**Drosophila melanogaster Alr, Sulfhydryl oxidase**

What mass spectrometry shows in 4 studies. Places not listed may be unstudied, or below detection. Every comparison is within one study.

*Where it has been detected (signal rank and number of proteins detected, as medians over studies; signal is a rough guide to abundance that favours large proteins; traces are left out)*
testis [rank 2800 of 5700 (1 study)]

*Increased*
POLγ exonuclease-deficient mtDNA mutator vs tamas wild-type control [fat body of third instar Drosophila melanogaster larvae]: 2.4-fold (n=4)
POLγ exonuclease-deficient mtDNA mutator vs tamas wild-type control [whole third instar Drosophila melanogaster larvae]: 2.2-fold (n=4)
Lsp2 knockdown vs control [Drosophila melanogaster prepupae]: 1.8-fold (n=6)

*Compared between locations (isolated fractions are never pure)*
jump muscle vs flight muscle [Drosophila melanogaster]: 2.2-fold lower (n=2)